cdk9-b Cyclin-dependent kinase 9-B in Xenopus laevis [Q7ZX42]

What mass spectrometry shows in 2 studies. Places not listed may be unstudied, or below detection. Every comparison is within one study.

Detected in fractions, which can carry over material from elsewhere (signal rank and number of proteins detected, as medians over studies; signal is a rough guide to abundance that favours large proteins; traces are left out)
egg extract, chromatin	rank 200 of 1100 (1 study)

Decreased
Polk depletion vs mock depletion, on UV-C treated sperm chromatin [chromatin-bound proteins from sperm chromatin incubated in Xenopus laevis egg extract]: 2.6× (n=4)
Rev1 depletion vs mock depletion, on UV-C treated sperm chromatin [chromatin-bound proteins from sperm chromatin incubated in Xenopus laevis egg extract]: 1.6× (n=4)